== Zfml (Zinc finger protein 638), Mus musculus [A0A0N4SV80] ==

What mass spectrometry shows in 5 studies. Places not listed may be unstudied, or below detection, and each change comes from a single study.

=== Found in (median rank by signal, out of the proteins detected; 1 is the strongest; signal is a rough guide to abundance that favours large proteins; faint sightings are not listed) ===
  ML-1 cells; #520 of 7000 (1 study)

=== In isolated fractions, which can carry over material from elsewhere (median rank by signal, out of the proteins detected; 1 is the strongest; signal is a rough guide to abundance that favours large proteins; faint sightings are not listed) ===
  pancreas, soluble fraction; #950 of 4000 (1 study)

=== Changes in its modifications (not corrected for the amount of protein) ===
  S1502 phosphorylation (A0A0N4SV80): high KCl (56 mM, 5 min) vs low KCl (5.6 mM, 5 min) — cultured hippocampal neurons from mouse embryos (DIV21) — 2.2× higher (n=4)
  S1571 phosphorylation (A0A0N4SV80): etoposide (0.5 µM, 4 h) vs untreated — mouse embryonic stem cells grown in SILAC medium — 1.5× lower (n=2)
  S1571 phosphorylation (A0A0N4SV80): 450 mOsm/l medium vs 350 mOsm/l control, both at 37 °C — quiescent primary lung fibroblasts from mice, grown to confluence in culture — 1.4× higher (n=2)
  S1635 phosphorylation (A0A0N4SV80): etoposide (0.5 µM, 4 h) vs untreated — mouse embryonic stem cells grown in SILAC medium — 1.6× lower (n=2)
  S606 phosphorylation (A0A0N4SV80): 450 mOsm/l medium vs 350 mOsm/l control, both at 37 °C — quiescent primary lung fibroblasts from mice, grown to confluence in culture — 1.6× higher (n=2)